**putative uracil phosphoribosyltransferase FUR1 (TGGT1_312480), Toxoplasma gondii**

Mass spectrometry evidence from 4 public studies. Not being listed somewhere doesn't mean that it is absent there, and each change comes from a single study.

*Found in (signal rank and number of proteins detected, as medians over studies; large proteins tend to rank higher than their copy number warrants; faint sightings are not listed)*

- cultured cells — rank 800 of 2600 (1 study)
- tachyzoites — rank 1000 of 3700 (2 studies)

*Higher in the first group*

- 1% oxygen vs 21% oxygen, in parasites with wild-type TgPRO — Toxoplasma gondii tachyzoites (RH dKU80 background) complemented with TgPRO, grown in human fibroblasts and isolated — 1.3× (n=3)